Chlorocebus sabaeus Deoxynucleotidyltransferase terminal interacting protein 2 (DNTTIP2) [A0A0D9S6Q6]

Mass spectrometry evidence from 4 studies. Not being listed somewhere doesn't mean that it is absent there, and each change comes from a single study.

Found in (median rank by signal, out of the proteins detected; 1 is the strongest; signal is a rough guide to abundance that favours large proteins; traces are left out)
Vero E6 cells  #670 of 5100 (2 studies, 570 to 770)
Vero E6 cells (Chlorocebus sabaeus with Severe acute respiratory syndrome coronavirus 2)  #900 of 4400 (3 studies, 700 to 1800)
COS-7 cells  #2900 of 7900 (1 study)